Title: TG 20:2_30:0

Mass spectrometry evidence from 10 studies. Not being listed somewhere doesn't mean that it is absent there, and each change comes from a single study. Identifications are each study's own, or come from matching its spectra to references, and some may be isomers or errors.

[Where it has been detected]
blood plasma (Homo sapiens): 3 studies
blood serum (Homo sapiens): 1 study
umbilical cord blood plasma (Homo sapiens): 1 study
MCF-7 cells (Homo sapiens): 1 study
T-47D cells (Homo sapiens): 1 study
A549 cells (Homo sapiens): 1 study
bone marrow-derived macrophages (Mus musculus): 1 study
liver (Mus musculus): 1 study
white adipose tissue (Myotis lucifugus): 1 study

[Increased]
TLR2 ligand (48 h) vs no ligand, both preloaded with acetylated LDL — bone marrow-derived macrophages from male C57BL/6J mice — 2.1x (n=4)
TLR3 ligand (48 h) vs no ligand, both preloaded with acetylated LDL — bone marrow-derived macrophages from male C57BL/6J mice — 4.2x (n=4)
TLR4 ligand (48 h) vs no ligand, both preloaded with acetylated LDL — bone marrow-derived macrophages from male C57BL/6J mice — 4.9x (n=4)
TLR7 ligand (48 h) vs no ligand, both preloaded with acetylated LDL — bone marrow-derived macrophages from male C57BL/6J mice — 5.4x (n=4)
TLR9 ligand (48 h) vs no ligand, both preloaded with acetylated LDL — bone marrow-derived macrophages from male C57BL/6J mice — 2.5x (n=4)
TLR3 ligand (24 h) vs untreated — bone marrow-derived macrophages differentiated in culture from C57BL/6J mice — 2.4x (n=4)
giredestrant plus palbociclib (7 days) vs DMSO — human MCF-7 breast cancer cells — 2.4x (n=4)